Title: Metabolites detected in serum of 10-week-old vehicle-treated control mice (Mus musculus) (rows 1–316 of 633)

Male control mice received vehicle instead of streptozotocin at 15 days of age and were switched to a high-fat diet at 4 weeks. Serum was drawn at ZT8 by cardiac puncture and profiled by untargeted HILIC LC-MS in positive mode. In the matched STAM model, streptozotocin-induced insulin deficiency combined with the high-fat diet leads to steatohepatitis and later liver cancer.

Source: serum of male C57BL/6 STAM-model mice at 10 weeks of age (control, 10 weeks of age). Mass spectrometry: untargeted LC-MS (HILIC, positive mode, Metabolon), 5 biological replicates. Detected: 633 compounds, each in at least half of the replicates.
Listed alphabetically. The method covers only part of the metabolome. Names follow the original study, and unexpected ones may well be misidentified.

1,5-Anhydroglucitol
1-Methyl-4-imidazoleacetic acid
1-Methyl-5-imidazoleacetic acid
1-Methyladenosine
1-Methylhistamine
1-Methylhistidine
1-Methylinosine
1-Methylnicotinamide
1-Pyrroline-5-carboxylic acid
1-Ribosylimidazoleacetic acid (tentative)
12,13-DiHOME
12-HEPE
12-HETE
13-HODE or 9-HODE
14-HDoHE or 17-HDoHE
16-Hydroxypalmitic acid
2'-Deoxyuridine
2'-O-Methylcytidine
2,3-Dihydroxybutyric acid
2,3-Dihydroxyisovaleric acid
2,6-Dihydroxybenzoic acid
2-Amino-p-cresol sulfate
2-Aminoadipic acid
2-Aminobutyric acid
2-Aminoheptanoic acid
2-Aminooctanoic acid
2-Hydroxy-3-methylvaleric acid
2-Hydroxy-4-(methylthio)butanoic acid
2-Hydroxyadipic acid
2-Hydroxyarachidic acid (tentative)
2-Hydroxybutyric acid or 2-Hydroxyisobutyric acid
2-Hydroxydecanoic acid
2-Hydroxyisocaproic acid
2-Hydroxyisovaleric acid
2-Hydroxylauric acid
2-Hydroxyoleic acid
2-Hydroxypalmitic acid
2-Hydroxystearic acid
2-Ketogulonic acid
2-Methylbutyrylglycine
2-Methylcitric acid or Homocitric acid
2-O-Methylascorbic acid
2-Oxoadipic acid
2-Oxoarginine (tentative)
2-Oxoglutaric acid
3,4-Dihydroxybutyric acid
3-(4-Hydroxyphenyl)lactic acid
3-Amino-2-piperidone
3-Aminoisobutyric acid
3-Hydroxy-3-methylglutaric acid
3-Hydroxyadipic acid
3-Hydroxybutyric acid
3-Hydroxydecanoic acid
3-Hydroxydodecanoic acid
3-Hydroxyhexadecanoic acid
3-Hydroxyisovaleric acid
3-Hydroxyisovalerylcarnitine
3-Hydroxyoctanoic acid
3-Hydroxyoctanoylglycine
3-Hydroxyoleic acid (tentative)
3-Hydroxypropylmercapturic acid
3-Hydroxypyridine sulfate
3-Hydroxystearic acid
3-Hydroxysuberic acid
3-Hydroxytetradecanoic acid
3-Indoleglyoxylic acid
3-Methoxytyrosine
3-Methyl-2-oxobutanoic acid
3-Methylcrotonylglycine
3-Methylcytidine
3-Methylglutaconic acid
3-Methylhistidine
3-Phosphoglyceric acid
3-Ureidoisobutyric acid
3-Ureidopropionic acid
4-Acetamidobutanoic acid
4-Guanidinobutanoic acid
4-Hydroxyhippuric acid
4-Hydroxyphenylacetic acid sulfate
4-Hydroxyphenylpyruvic acid
4-Methylcatechol sulfate
4-Methylhexanoylglycine
4-Pyridoxic acid
4-Vinylguaiacol sulfate
4-Vinylphenol sulfate
5'-Methylthioadenosine
5,6-Dihydrouridine
5-(Galactosylhydroxy)lysine
5-Aminovaleric acid betaine
5-Hydroxyindoleacetic acid
5-Hydroxylysine
5-Methylcytidine
5-Methylthioribose (tentative)
7-Ketodeoxycholic acid
7-Methylguanine
7alpha-Hydroxy-3-oxo-4-cholestenoic acid
9,10-DiHOME
Aconitic acid
Adenine
Adenosine
Adipic acid
ADMA or SDMA
Alanine
Allantoic acid
Allantoin
alpha-Ketoglutaramate (tentative)
alpha-Tocopherol
AMP
Anserine
Anthranilic acid
Arabitol or Xylitol
Arabonic acid or Xylonic acid
Arachidonic acid
Arginine
Argininic acid (tentative)
Argininosuccinic acid
Ascorbic acid 3-sulfate (tentative)
Asparagine
Aspartic acid
beta-Alanine
Betaine
Biliverdin
Biopterin
Butyric acid or Isobutyric acid
Butyrylglycine
C-Glycosyltryptophan
Campesterol
CAR 10:0
CAR 10:0;OH
CAR 10:1
CAR 12:0
CAR 12:1
CAR 14:0
CAR 14:1 (tentative)
CAR 15:0 (tentative)
CAR 16:0
CAR 16:0;OH
CAR 16:1 (tentative)
CAR 17:0 (tentative)
CAR 18:0
CAR 18:1
CAR 18:1;DC (tentative)
CAR 18:1;OH
CAR 18:2 (tentative)
CAR 18:3 (tentative)
CAR 20:0 (tentative)
CAR 20:1 (tentative)
CAR 20:2 (tentative)
CAR 20:3 (tentative)
CAR 20:4
CAR 22:0 (tentative)
CAR 24:0 (tentative)
CAR 24:1 (tentative)
CAR 2:0
CAR 3:0
CAR 3:0;DC
CAR 4:0
CAR 4:0;OH
CAR 5:0
CAR 6:0
CAR 6:0;DC
CAR 8:0
CAR 8:0;OH
Carboxyethyl-GABA
Carnitine
Carnosine
Cer 18:0;O2/16:0
Cer 18:0;O3/16:0
Cer 18:1;O2/16:0
Cer 18:1;O2/18:0 (tentative)
Cer 18:2;O2/16:0 (tentative)
Cer 18:2;O2/22:0 (tentative)
Cer 38:1;O2 (tentative)
Cer 42:3;O2 (tentative)
Cholesterol
Cholesterol sulfate
Cholic acid
Choline
Cinnamoylglycine
cis-3,4-Methyleneheptanoylcarnitine
Citric acid
Citronellic acid
Citrulline
CMP
Corticosterone
Creatine
Creatinine
Cystathionine
Cysteine
Cysteine-glutathione disulfide
Cysteinylglycine disulfide (tentative)
Cystine
Cytidine
Cytosine
Decadienedioic acid (tentative)
Deoxycarnitine
Deoxycytidine
DG 16:0_18:1 (tentative)
DG 16:0_18:2 (tentative)
DG 16:0_20:4 (tentative)
DG 16:0_22:6 (tentative)
DG 16:1_20:4 (tentative)
DG 18:0/20:4 (tentative)
DG 18:0_18:2 (tentative)
DG 18:1_18:1 (tentative)
DG 18:1_18:2
DG 18:1_20:4 (tentative)
DG 18:2_18:2 (tentative)
DG 18:2_18:3 (tentative)
DG 18:2_20:4 (tentative)
DG 18:2_22:6 (tentative)
DG 34:3 (tentative)
DHA
Dihydrobiopterin
Dihydroorotic acid
Dihydroxyacetone phosphate
Dimethylglycine
Dodecanedioic acid
Eicosanedioic acid
EPA
Ergothioneine
Ethylmalonic acid
FA 10:0
FA 10:1
FA 10:1 (tentative)
FA 11:1
FA 12:0
FA 12:1
FA 12:2 (tentative)
FA 14:1
FA 15:0
FA 16:1;DC (tentative)
FA 16:2
FA 16:3
FA 17:0
FA 17:1
FA 18:3
FA 19:0
FA 19:1
FA 20:0
FA 20:1
FA 20:2
FA 20:3
FA 22:1
FA 22:2
FA 22:3
FA 22:3 (tentative)
FA 22:4
FA 22:5
FA 24:6
FA 6:0
FA 7:0
FA 8:0
FMN
Formiminoglutamic acid
Fructose
Fructosyllysine
gamma-Glutamyl-epsilon-lysine
gamma-Glutamylalanine
gamma-Glutamylcitrulline (tentative)
gamma-Glutamylglutamic acid
gamma-Glutamylglutamine
gamma-Glutamylglycine
gamma-Glutamylhistidine
gamma-Glutamylisoleucine (tentative)
gamma-Glutamylleucine
gamma-Glutamyllysine
gamma-Glutamylmethionine
gamma-Glutamylphenylalanine
gamma-Glutamylserine
gamma-Glutamylthreonine
gamma-Glutamyltryptophan
gamma-Glutamyltyrosine
gamma-Glutamylvaline
gamma-Tocopherol or beta-Tocopherol
Gluconic acid
Glucose
Glucuronic acid
Glutamic acid
Glutamine
Glutaric acid
Glutathione disulfide
Glyceric acid
Glycerol
Glycerol 3-phosphate
Glycerophosphocholine
Glycerophosphoethanolamine
Glycerophosphoglycerol
Glycerophosphoinositol (tentative)
Glycerophosphoserine (tentative)
Glycine
Glycolic acid
Glycylvaline
Guanidoacetic acid
Guanosine
Gulonic acid (tentative)
Heme
Heptadecanedioic acid
Hexadecanedioic acid
Hexanoylglycine
HexCer 16:1;O2/24:1 or HexCer 18:1;O2/22:1 (tentative)
HexCer 18:1;O2/16:0
HexCer 18:1;O2/18:0
HexCer 18:1;O2/23:1 or HexCer 17:1;O2/24:1 (tentative)
HexCer 18:1;O2/24:1 (tentative)
HexCer 18:2;O2/22:0 (tentative)
Hippuric acid
Histamine
Histidine
Homoarginine
Homocitrulline
Hydantoin-5-propionic acid
Hydroxyasparagine (tentative)
Hydroxytrimethyllysine (tentative)
Hypotaurine
Imidazoleacetic acid

The list is alphabetical and carries no ranking by amount.